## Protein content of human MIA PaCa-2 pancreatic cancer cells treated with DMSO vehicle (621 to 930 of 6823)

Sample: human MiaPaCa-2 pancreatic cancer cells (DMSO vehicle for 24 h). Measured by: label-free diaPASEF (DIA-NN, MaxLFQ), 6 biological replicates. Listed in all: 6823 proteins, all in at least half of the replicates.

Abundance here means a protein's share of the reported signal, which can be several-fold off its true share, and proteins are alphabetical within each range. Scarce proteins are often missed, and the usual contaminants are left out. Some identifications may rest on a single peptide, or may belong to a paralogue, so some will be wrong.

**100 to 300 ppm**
Gene name,Description
ACAA2,"3-ketoacyl-CoA thiolase, mitochondrial"
ACAD9,"Complex I assembly factor ACAD9, mitochondrial"
ACADM,"Medium-chain specific acyl-CoA dehydrogenase, mitochondrial"
ACADVL,"Very long-chain specific acyl-CoA dehydrogenase, mitochondrial"
ACAT2,"Acetyl-CoA acetyltransferase, cytosolic"
ACIN1,Apoptotic chromatin condensation inducer in the nucleus
ACO2,"Aconitate hydratase, mitochondrial"
AFG3L2,Mitochondrial inner membrane m-AAA protease component AFG3L2
AIMP2,Aminoacyl tRNA synthase complex-interacting multifunctional protein 2
AKR1C3/AKR1C1,Aldo-keto reductase family 1 member C3
ALDH18A1,Delta-1-pyrroline-5-carboxylate synthase
ALDOC,Fructose-bisphosphate aldolase C
ANXA4,Annexin A4
AP1G1,AP-1 complex subunit gamma-1
AP2A2/AP2A1,AP-2 complex subunit alpha-2
AP2M1,AP-2 complex subunit mu
AP2S1,AP-2 complex subunit sigma
APP,Amyloid-beta precursor protein
ARF6,ADP-ribosylation factor 6
ARL1,ADP-ribosylation factor-like protein 1
ARPC1B/ARPC1A,Actin-related protein 2/3 complex subunit 1B
ARPC3,Actin-related protein 2/3 complex subunit 3
ARPC5L,Actin-related protein 2/3 complex subunit 5-like protein
ATP1A1,Sodium/potassium-transporting ATPase subunit alpha-1
ATP5F1D,"ATP synthase F(1) complex subunit delta, mitochondrial"
ATP5MK,"ATP synthase F(0) complex subunit k, mitochondrial"
BCLAF1,Bcl-2-associated transcription factor 1
BLTP2,Bridge-like lipid transfer protein family member 2
BLVRA,Biliverdin reductase A
BLVRB,Flavin reductase (NADPH)
BTF3,Transcription factor BTF3
BUB3,Mitotic checkpoint protein BUB3
CAND1,Cullin-associated NEDD8-dissociated protein 1
CARS1,"Cysteine--tRNA ligase, cytoplasmic"
CAST,Calpastatin
CAVIN2,Caveolae-associated protein 2
CBR3/CBR1,Carbonyl reductase [NADPH] 3
CBS,Cystathionine beta-synthase
CBX3,Chromobox protein homolog 3
CCAR2,Cell cycle and apoptosis regulator protein 2
CD63,CD63 antigen
CDC42,Cell division control protein 42 homolog
CHCHD3,MICOS complex subunit MIC19
CHORDC1,Cysteine and histidine-rich domain-containing protein 1
CLIP1,CAP-Gly domain-containing linker protein 1
CNBP,CCHC-type zinc finger nucleic acid binding protein
CNP,"2',3'-cyclic-nucleotide 3'-phosphodiesterase"
COPA,Coatomer subunit alpha
COPB1,Coatomer subunit beta
COPB2,Coatomer subunit beta'
COQ6,"Ubiquinone biosynthesis monooxygenase COQ6, mitochondrial"
CORO1C,Coronin-1C
COX6C,Cytochrome c oxidase subunit 6C
CPSF6,Cleavage and polyadenylation specificity factor subunit 6
CRYZ,Quinone oxidoreductase
CSNK2A1,Casein kinase II subunit alpha
CSNK2B,Casein kinase II subunit beta
CTNND1,Catenin delta-1
CTTN,Src substrate cortactin
CUL3,Cullin-3
DARS2,"Aspartate--tRNA ligase, mitochondrial"
DAZAP1,DAZ-associated protein 1
DBN1,Drebrin
DDB1,DNA damage-binding protein 1
DDX1,ATP-dependent RNA helicase DDX1
DDX51,ATP-dependent RNA helicase DDX51
DEK,Protein DEK
DFFA,DNA fragmentation factor subunit alpha
DHCR7,7-dehydrocholesterol reductase
DHX15,ATP-dependent RNA helicase DHX15
DKC1,H/ACA ribonucleoprotein complex subunit DKC1
DLAT,"Dihydrolipoyllysine-residue acetyltransferase component of pyruvate dehydrogenase complex, mitochondrial"
DNAJA1,DnaJ homolog subfamily A member 1
DNAJA2,DnaJ homolog subfamily A member 2
DNAJB1,DnaJ homolog subfamily B member 1
DNAJB11,DnaJ homolog subfamily B member 11
DNM1L,Dynamin-1-like protein
DPYSL2,Dihydropyrimidinase-related protein 2
EEF1E1,Eukaryotic translation elongation factor 1 epsilon-1
EFTUD2,116 kDa U5 small nuclear ribonucleoprotein component
EHD1,EH domain-containing protein 1
EIF3A,Eukaryotic translation initiation factor 3 subunit A
EIF3B,Eukaryotic translation initiation factor 3 subunit B
EIF3C,Eukaryotic translation initiation factor 3 subunit C
EIF3F,Eukaryotic translation initiation factor 3 subunit F
EIF3G,Eukaryotic translation initiation factor 3 subunit G
EIF3H,Eukaryotic translation initiation factor 3 subunit H
EIF3J,Eukaryotic translation initiation factor 3 subunit J
EIF3K,Eukaryotic translation initiation factor 3 subunit K
EIF3M,Eukaryotic translation initiation factor 3 subunit M
EIF4A2,Eukaryotic initiation factor 4A-II
EIF4E,Eukaryotic translation initiation factor 4E
EIF5,Eukaryotic translation initiation factor 5
ELAVL1,ELAV-like protein 1
ERO1A,ERO1-like protein alpha
ERP44,Endoplasmic reticulum resident protein 44
ESYT1,Extended synaptotagmin-1
FAF2,FAS-associated factor 2
FAM162A,Protein FAM162A
FH,"Fumarate hydratase, mitochondrial"
FKBP10,Peptidyl-prolyl cis-trans isomerase FKBP10
FKBP2,Peptidyl-prolyl cis-trans isomerase FKBP2
FKBP3,Peptidyl-prolyl cis-trans isomerase FKBP3
FTH1,Ferritin heavy chain
FXR1/FXR2/FMR1,RNA-binding protein FXR1
GALC,Galactocerebrosidase
GAR1,H/ACA ribonucleoprotein complex subunit 1
GATD3,"Glutamine amidotransferase-like class 1 domain-containing protein 3, mitochondrial"
GBE1,"1,4-alpha-glucan-branching enzyme"
GET3,ATPase GET3
GFPT1,Glutamine--fructose-6-phosphate aminotransferase [isomerizing] 1
GLOD4,Glyoxalase domain-containing protein 4
GNAI3,Guanine nucleotide-binding protein G(i) subunit alpha-3
GNB1/GNB2/GNB4,Guanine nucleotide-binding protein G(I)/G(S)/G(T) subunit beta-1
GNL3,Guanine nucleotide-binding protein-like 3
GRHPR,Glyoxylate reductase/hydroxypyruvate reductase
GRPEL1,"GrpE protein homolog 1, mitochondrial"
GSN,Gelsolin
GTPBP4,GTP-binding protein 4
HARS1/HARS2,"Histidine--tRNA ligase, cytoplasmic"
HDAC1/HDAC2,Histone deacetylase 1
HDLBP,Vigilin
HMGN1,Non-histone chromosomal protein HMG-14
HNRNPH2,Heterogeneous nuclear ribonucleoprotein H2
HNRNPUL1,Heterogeneous nuclear ribonucleoprotein U-like protein 1
HSD17B10,3-hydroxyacyl-CoA dehydrogenase type-2
HSPA1A/HSPA1B/HSPA1L,Heat shock 70 kDa protein 1A
IGF2BP2,Insulin-like growth factor 2 mRNA-binding protein 2
IPO5,Importin-5
IQGAP1,Ras GTPase-activating-like protein IQGAP1
KDELR1/KDELR2,ER lumen protein-retaining receptor 1
KPNA3/KPNA4,Importin subunit alpha-4
KTN1,Kinectin
LARS1,"Leucine--tRNA ligase, cytoplasmic"
LCP1/PLS3/PLS1,Plastin-2
LETM1,Mitochondrial proton/calcium exchanger protein
LIMA1,LIM domain and actin-binding protein 1
LMNB2,Lamin-B2
LSM4,U6 snRNA-associated Sm-like protein LSm4
LSS,Lanosterol synthase
LTA4H,Leukotriene A-4 hydrolase
MAGOH/MAGOHB,Protein mago nashi homolog
MANF,Mesencephalic astrocyte-derived neurotrophic factor
MAP1LC3B2/MAP1LC3B/MAP1LC3A,Microtubule-associated protein 1 light chain 3 beta 2
MAPRE1,Microtubule-associated protein RP/EB family member 1
MARS1,"Methionine--tRNA ligase, cytoplasmic"
MCM3,DNA replication licensing factor MCM3
MCM4,DNA replication licensing factor MCM4
MCM5,DNA replication licensing factor MCM5
MRPL43,Large ribosomal subunit protein mL43
MT-ATP6,ATP synthase F(0) complex subunit a
MTCH2,Mitochondrial carrier homolog 2
MYADM,Myeloid-associated differentiation marker
MYL6B/MYL6,Myosin light chain 6B
MYL9,Myosin regulatory light polypeptide 9
MYO1C,Unconventional myosin-Ic
MYOF,Myoferlin
NAA15,"N-alpha-acetyltransferase 15, NatA auxiliary subunit"
NAA50,N-alpha-acetyltransferase 50
NACA,"Nascent polypeptide-associated complex subunit alpha, muscle-specific form"
NAT10,RNA cytidine acetyltransferase
NDUFAF2,NADH dehydrogenase [ubiquinone] 1 alpha subcomplex assembly factor 2
NDUFS2,"NADH dehydrogenase [ubiquinone] iron-sulfur protein 2, mitochondrial"
NIP7,60S ribosome subunit biogenesis protein NIP7 homolog
NOC2L,Nucleolar complex protein 2 homolog
NOC3L,Nucleolar complex protein 3 homolog
NPM3,Nucleoplasmin-3
NSDHL,"Sterol-4-alpha-carboxylate 3-dehydrogenase, decarboxylating"
NUDT21,Cleavage and polyadenylation specificity factor subunit 5
NUDT5,ADP-sugar pyrophosphatase
NUTF2,Nuclear transport factor 2
OGDH,2-oxoglutarate dehydrogenase complex component E1
OTUB1,Ubiquitin thioesterase OTUB1
PABPN1,Polyadenylate-binding protein 2
PAFAH1B3,Platelet-activating factor acetylhydrolase IB subunit alpha1
PAK2,Serine/threonine-protein kinase PAK 2
PCMT1,Protein-L-isoaspartate(D-aspartate) O-methyltransferase
PDHB,"Pyruvate dehydrogenase E1 component subunit beta, mitochondrial"
PELP1,"Proline-, glutamic acid- and leucine-rich protein 1"
PFKL/PFKP,"ATP-dependent 6-phosphofructokinase, liver type"
PFKM/PFKL/PFKP,"ATP-dependent 6-phosphofructokinase, muscle type"
PFKP,"ATP-dependent 6-phosphofructokinase, platelet type"
PFN2,Profilin-2
PGRMC1/PGRMC2,Membrane-associated progesterone receptor component 1
PHF5A,PHD finger-like domain-containing protein 5A
PLD3,5'-3' exonuclease PLD3
PNP,Purine nucleoside phosphorylase
POR,NADPH--cytochrome P450 reductase
PPP1CC/PPP1CA/PPP1CB,Serine/threonine-protein phosphatase PP1-gamma catalytic subunit
PPP2CB/PPP2CA,Serine/threonine-protein phosphatase 2A catalytic subunit beta isoform
PRMT5,Protein arginine N-methyltransferase 5
PRPS1,Ribose-phosphate pyrophosphokinase 1
PRPS2/PRPS1,Ribose-phosphate pyrophosphokinase 2
PSAP,Prosaposin
PSMB2,Proteasome subunit beta type-2
PSMB6,Proteasome subunit beta type-6
PSMC3,26S proteasome regulatory subunit 6A
PSMC6,26S proteasome regulatory subunit 10B
PSMD1,26S proteasome non-ATPase regulatory subunit 1
PSMD11,26S proteasome non-ATPase regulatory subunit 11
PSMD12,26S proteasome non-ATPase regulatory subunit 12
PSMD13,26S proteasome non-ATPase regulatory subunit 13
PSMD14,26S proteasome non-ATPase regulatory subunit 14
PSMD2,26S proteasome non-ATPase regulatory subunit 2
PSMD6,26S proteasome non-ATPase regulatory subunit 6
PSMD7,26S proteasome non-ATPase regulatory subunit 7
PSMD8,26S proteasome non-ATPase regulatory subunit 8
PSME1,Proteasome activator complex subunit 1
PUM3,Pumilio homolog 3
RAB10,Ras-related protein Rab-10
RAB14,Ras-related protein Rab-14
RAB27B/RAB27A,Ras-related protein Rab-27B
RAB5C,Ras-related protein Rab-5C
RAC1,Ras-related C3 botulinum toxin substrate 1
RAC3/RAC1,Ras-related C3 botulinum toxin substrate 3
RAD23A/RAD23B,UV excision repair protein RAD23 homolog A
RALYL,RNA-binding Raly-like protein
RBM14,RNA-binding protein 14
RBM25,RNA-binding protein 25
RBM3,RNA-binding protein 3
RBM39,RNA-binding protein 39
RECQL,ATP-dependent DNA helicase Q1
RPA1,Replication protein A 70 kDa DNA-binding subunit
RPF2,Ribosome production factor 2 homolog
RPL37A,Large ribosomal subunit protein eL43
RPL7L1,Ribosomal protein uL30-like
RRAS/RRAS2,Ras-related protein R-Ras
RRP12,RRP12-like protein
RRP1B,Ribosomal RNA processing protein 1 homolog B
RRS1,Ribosome biogenesis regulatory protein homolog
RTCB,RNA-splicing ligase RtcB homolog
S100A10,Protein S100-A10
S100A11,Protein S100-A11
SAFB2/SAFB,Scaffold attachment factor B2
SCP2,Sterol carrier protein 2
SCYL1,N-terminal kinase-like protein
SDHB,"Succinate dehydrogenase [ubiquinone] iron-sulfur subunit, mitochondrial"
SEC22B,Vesicle-trafficking protein SEC22b
SEMA3C,Semaphorin-3C
SEPTIN2,Septin-2
SERPINB1/SERPINB8/SERPINB9,Leukocyte elastase inhibitor
SERPINB9,Serpin B9
SF1,Splicing factor 1
SF3B1,Splicing factor 3B subunit 1
SF3B2,Splicing factor 3B subunit 2
SHPRH,E3 ubiquitin-protein ligase SHPRH
SLC16A1,Monocarboxylate transporter 1
SLC1A5,Neutral amino acid transporter B(0)
SLC25A11,Mitochondrial 2-oxoglutarate/malate carrier protein
SLC25A12,"Electrogenic aspartate/glutamate antiporter SLC25A12, mitochondrial"
SLC25A24,Mitochondrial adenyl nucleotide antiporter SLC25A24
SLC27A4,Long-chain fatty acid transport protein 4
SLC2A1,"Solute carrier family 2, facilitated glucose transporter member 1"
SLC38A2,Sodium-coupled neutral amino acid symporter 2
SNRNP200,U5 small nuclear ribonucleoprotein 200 kDa helicase
SNRPA,U1 small nuclear ribonucleoprotein A
SNRPA1,U2 small nuclear ribonucleoprotein A'
SNRPGP15/SNRPG,Putative small nuclear ribonucleoprotein G-like protein 15
SNX3/SNX12,Sorting nexin-3
SOD2,"Superoxide dismutase [Mn], mitochondrial"
SRP9,Signal recognition particle 9 kDa protein
SRPRB,Signal recognition particle receptor subunit beta
SRSF9,Serine/arginine-rich splicing factor 9
STAT1,Signal transducer and activator of transcription 1-alpha/beta
STOML2,"Stomatin-like protein 2, mitochondrial"
STRBP,Spermatid perinuclear RNA-binding protein
STT3A,Dolichyl-diphosphooligosaccharide--protein glycosyltransferase subunit STT3A
SUCLG1,"Succinate--CoA ligase [ADP/GDP-forming] subunit alpha, mitochondrial"
SUGT1,Protein SGT1 homolog
SUPT16H,FACT complex subunit SPT16
SURF4,Surfeit locus protein 4
TARDBP,TAR DNA-binding protein 43
TCOF1,Treacle protein
TFAM,"Transcription factor A, mitochondrial"
TGM2,Protein-glutamine gamma-glutamyltransferase 2
TIA1/TIAL1,Cytotoxic granule associated RNA binding protein TIA1
TIGAR,"Fructose-2,6-bisphosphatase TIGAR"
TIMM50,Mitochondrial import inner membrane translocase subunit TIM50
TMED7,Transmembrane emp24 domain-containing protein 7
TMEM109,Voltage-gated monoatomic cation channel TMEM109
TMEM43,Transmembrane protein 43
TMPO,"Lamina-associated polypeptide 2, isoform alpha"
TNFAIP2,Tumor necrosis factor alpha-induced protein 2
TNPO2/TNPO1,Transportin-2
TOMM20,Mitochondrial import receptor subunit TOM20 homolog
TPD52L2,Tumor protein D54
TPM1,Tropomyosin alpha-1 chain
TPM2/TPM4,Tropomyosin beta chain
TPM4,Tropomyosin alpha-4 chain
TRIM25,E3 ubiquitin/ISG15 ligase TRIM25
TRMT10C,tRNA methyltransferase 10 homolog C
TUBB6,Tubulin beta-6 chain
TXNDC12,Thioredoxin domain-containing protein 12
UBQLN4/UBQLN1,Ubiquilin-4
UGP2,UTP--glucose-1-phosphate uridylyltransferase
UPP1,Uridine phosphorylase 1
UQCR10,Cytochrome b-c1 complex subunit 9
UQCRC1,"Cytochrome b-c1 complex subunit 1, mitochondrial"
UQCRC2,"Cytochrome b-c1 complex subunit 2, mitochondrial"
USP5,Ubiquitin carboxyl-terminal hydrolase 5
VAPA,Vesicle-associated membrane protein-associated protein A
VAPB/VAPA,Vesicle-associated membrane protein-associated protein B/C
VPS26A/VPS26B,Vacuolar protein sorting-associated protein 26A
VPS29,Vacuolar protein sorting-associated protein 29
YARS2,"Tyrosine--tRNA ligase, mitochondrial"
YWHAH,14-3-3 protein eta
ZC3H15,Zinc finger CCCH domain-containing protein 15
ZMPSTE24,CAAX prenyl protease 1 homolog
ZNF207,BUB3-interacting and GLEBS motif-containing protein ZNF207
ZYX,Zyxin